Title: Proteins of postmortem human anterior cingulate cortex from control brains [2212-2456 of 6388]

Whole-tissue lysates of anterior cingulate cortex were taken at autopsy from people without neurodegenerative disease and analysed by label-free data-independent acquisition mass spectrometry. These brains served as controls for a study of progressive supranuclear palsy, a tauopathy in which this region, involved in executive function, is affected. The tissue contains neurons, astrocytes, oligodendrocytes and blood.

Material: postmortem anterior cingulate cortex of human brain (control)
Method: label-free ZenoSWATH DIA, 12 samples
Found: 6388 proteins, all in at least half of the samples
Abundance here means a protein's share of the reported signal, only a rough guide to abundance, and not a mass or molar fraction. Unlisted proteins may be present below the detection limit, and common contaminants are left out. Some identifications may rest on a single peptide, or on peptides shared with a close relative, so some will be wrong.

2212. UGGT1 [52 ppm]
2213. SERPINB1 [52 ppm]
2214. IGHV3OR16-9 [52 ppm]
2215. RPL24 [52 ppm]
2216. EXOC7 [52 ppm]
2217. SLC39A10 [52 ppm]
2218. SHISA7 [52 ppm]
2219. IPO7 [52 ppm]
2220. PEX14 [52 ppm]
2221. RGN [52 ppm]
2222. AGAP1 [52 ppm]
2223. VPS16 [52 ppm]
2224. AP3S1 [52 ppm]
2225. BPGM [52 ppm]
2226. STIM1 [52 ppm]
2227. SLC27A4 [52 ppm]
2228. SORBS2 [51 ppm]
2229. DNAJB11 [51 ppm]
2230. CAPS [51 ppm]
2231. GRM5 [51 ppm]
2232. RPTOR [51 ppm]
2233. SRGAP2 [51 ppm]
2234. ADAR [51 ppm]
2235. TSG101 [51 ppm]
2236. SLC16A2 [51 ppm]
2237. PTK2 [51 ppm]
2238. LNPK [51 ppm]
2239. RCAN1 [51 ppm]
2240. ATAT1 [51 ppm]
2241. NEBL [51 ppm]
2242. TXNDC9 [51 ppm]
2243. PPP1R12A [51 ppm]
2244. PPAT [51 ppm]
2245. HNMT [51 ppm]
2246. TFRC [51 ppm]
2247. EIF4G3 [51 ppm]
2248. LRRFIP2 [51 ppm]
2249. METTL26 [51 ppm]
2250. GATM [51 ppm]
2251. CUL1 [51 ppm]
2252. STAT1 [51 ppm]
2253. FBN1 [51 ppm]
2254. ANKMY2 [51 ppm]
2255. NGEF [51 ppm]
2256. SHISA4 [50 ppm]
2257. VPS52 [50 ppm]
2258. CXADR [50 ppm]
2259. TACC1 [50 ppm]
2260. TNPO2 [50 ppm]
2261. MTMR12 [50 ppm]
2262. ECHDC1 [50 ppm]
2263. SRSF1 [50 ppm]
2264. FER [50 ppm]
2265. MAGI2 [50 ppm]
2266. DOC2A [50 ppm]
2267. GGH [50 ppm]
2268. TMEM263 [50 ppm]
2269. TNIK [50 ppm]
2270. RALBP1 [50 ppm]
2271. PCYOX1L [50 ppm]
2272. FEN1 [50 ppm]
2273. PABPC3 [50 ppm, detected in 10 of 12]
2274. EPHX2 [50 ppm]
2275. DSTYK [50 ppm]
2276. NUDT14 [50 ppm]
2277. GLG1 [50 ppm]
2278. THOP1 [49 ppm]
2279. BCAP29 [49 ppm]
2280. VPS25 [49 ppm]
2281. TRA2B [49 ppm]
2282. SPATA20 [49 ppm]
2283. ATAD3B [49 ppm]
2284. ICA1 [49 ppm]
2285. ERAP1 [49 ppm]
2286. DOCK9 [49 ppm]
2287. STRN [49 ppm]
2288. CAPN5 [49 ppm]
2289. SERPING1 [49 ppm]
2290. TBCC [49 ppm]
2291. TRIM9 [49 ppm]
2292. RAB1B [49 ppm]
2293. F8A1 [49 ppm]
2294. COQ5 [49 ppm]
2295. CNKSR2 [49 ppm]
2296. PTPRN [49 ppm]
2297. PDE12 [49 ppm]
2298. GFOD1 [49 ppm]
2299. KCND3 [49 ppm]
2300. CTPS1 [49 ppm]
2301. TOMM22 [49 ppm]
2302. FKBP5 [49 ppm]
2303. BLTP2 [49 ppm]
2304. TPM4 [49 ppm]
2305. WFS1 [49 ppm]
2306. ARFIP2 [49 ppm]
2307. EPHA7 [49 ppm]
2308. CALCOCO1 [49 ppm]
2309. ECI2 [49 ppm]
2310. STT3A [48 ppm]
2311. SYT2 [48 ppm]
2312. RAPGEF2 [48 ppm]
2313. SRPK2 [48 ppm]
2314. FIBP [48 ppm]
2315. GNG12 [48 ppm]
2316. GFM1 [48 ppm]
2317. PRXL2B [48 ppm]
2318. RIC8A [48 ppm]
2319. NUMB [48 ppm]
2320. PLXNB1 [48 ppm]
2321. NDUFB9 [48 ppm]
2322. SUCLG2 [48 ppm]
2323. ARHGEF6 [48 ppm]
2324. C2CD2L [48 ppm]
2325. GHITM [48 ppm]
2326. M6PR [48 ppm]
2327. PLAA [48 ppm]
2328. SLC30A1 [48 ppm]
2329. ERGIC1 [48 ppm]
2330. LNPEP [48 ppm]
2331. PNP [47 ppm]
2332. NDUFA2 [47 ppm]
2333. DDX19A [47 ppm]
2334. QNG1 [47 ppm]
2335. IPO9 [47 ppm]
2336. SNX1 [47 ppm]
2337. KLC2 [47 ppm]
2338. SNRPA [47 ppm]
2339. NUP155 [47 ppm]
2340. EIF2S2 [47 ppm]
2341. B4GAT1 [47 ppm]
2342. MACROH2A2 [47 ppm]
2343. PITPNC1 [47 ppm]
2344. LRRC7 [47 ppm]
2345. MYEF2 [47 ppm]
2346. OSBPL8 [47 ppm]
2347. PLEKHA1 [47 ppm]
2348. NISCH [47 ppm]
2349. TJP1 [47 ppm]
2350. MAST1 [47 ppm]
2351. PARVA [47 ppm]
2352. CERS1 [47 ppm]
2353. DPYD [47 ppm, detected in 8 of 12]
2354. SOD3 [47 ppm]
2355. SCAMP3 [47 ppm]
2356. HDGFL3 [47 ppm]
2357. GAPVD1 [47 ppm]
2358. EXOC5 [47 ppm]
2359. WDR41 [47 ppm]
2360. WDR82 [47 ppm]
2361. CRNKL1 [47 ppm]
2362. CLPTM1 [47 ppm]
2363. NKPD1 [47 ppm]
2364. PNPLA8 [47 ppm]
2365. TRAPPC9 [47 ppm]
2366. RGS6 [47 ppm]
2367. CLINT1 [46 ppm]
2368. CARM1 [46 ppm]
2369. AZGP1 [46 ppm]
2370. ANP32A [46 ppm]
2371. PMM1 [46 ppm]
2372. DLGAP2 [46 ppm]
2373. FUBP3 [46 ppm]
2374. NRBP1 [46 ppm]
2375. SNRPD1 [46 ppm]
2376. NLN [46 ppm]
2377. GLIPR2 [46 ppm]
2378. FAIM2 [46 ppm]
2379. SLC9A1 [46 ppm]
2380. TTYH3 [46 ppm]
2381. GMPR2 [46 ppm]
2382. PEX5 [46 ppm]
2383. MPP1 [46 ppm]
2384. MTAP [46 ppm]
2385. RAB12 [46 ppm]
2386. RBM14 [46 ppm]
2387. BPHL [46 ppm]
2388. FLNB [46 ppm]
2389. RPL35A [46 ppm]
2390. CPT2 [46 ppm]
2391. NDUFAF3 [46 ppm]
2392. LIMCH1 [46 ppm]
2393. ADCY2 [46 ppm]
2394. HNRNPUL1 [46 ppm]
2395. PABPC4 [46 ppm]
2396. RPS23 [46 ppm]
2397. HEXB [46 ppm]
2398. USP46 [45 ppm]
2399. ACACA [45 ppm]
2400. TXNDC5 [45 ppm]
2401. UBA2 [45 ppm]
2402. ACOX1 [45 ppm]
2403. SPART [45 ppm]
2404. S100A1 [45 ppm]
2405. PPP2R5B [45 ppm]
2406. DARS2 [45 ppm]
2407. HEXA [45 ppm]
2408. CAMSAP3 [45 ppm]
2409. ABHD12 [45 ppm]
2410. HTT [45 ppm]
2411. VPS4B [45 ppm]
2412. PTPRE [45 ppm]
2413. PFDN5 [45 ppm]
2414. C11orf54 [45 ppm]
2415. GFRA2 [45 ppm]
2416. GRIN2A [45 ppm]
2417. PHAF1 [45 ppm]
2418. PTP4A1 [45 ppm]
2419. TMEM167A [45 ppm]
2420. PLCL2 [45 ppm]
2421. CSTF3 [45 ppm]
2422. HIP1R [45 ppm]
2423. WASF3 [45 ppm]
2424. PLCD3 [45 ppm]
2425. RBBP9 [45 ppm]
2426. NCK2 [45 ppm]
2427. SH3BGRL3 [45 ppm]
2428. KDSR [45 ppm]
2429. LGI3 [45 ppm]
2430. RABGGTB [45 ppm]
2431. WDR18 [45 ppm]
2432. CKAP4 [45 ppm]
2433. TRAPPC10 [45 ppm]
2434. NTPCR [44 ppm]
2435. TOMM20 [44 ppm]
2436. TOR1AIP1 [44 ppm]
2437. CDK5RAP3 [44 ppm]
2438. RGS17 [44 ppm]
2439. LETMD1 [44 ppm]
2440. PRELP [44 ppm]
2441. COQ3 [44 ppm]
2442. TIMM22 [44 ppm]
2443. SEPTIN10 [44 ppm]
2444. DPP7 [44 ppm]
2445. CLCC1 [44 ppm]
2446. PPP6R2 [44 ppm]
2447. RIC8B [44 ppm, detected in 11 of 12]
2448. ACAN [44 ppm]
2449. TMPO [44 ppm]
2450. SH2B1 [44 ppm]
2451. MAP1LC3A [44 ppm, detected in 9 of 12]
2452. PODXL [44 ppm]
2453. SMURF1 [44 ppm]
2454. EARS2 [44 ppm]
2455. HSPA13 [44 ppm]
2456. MPC2 [44 ppm]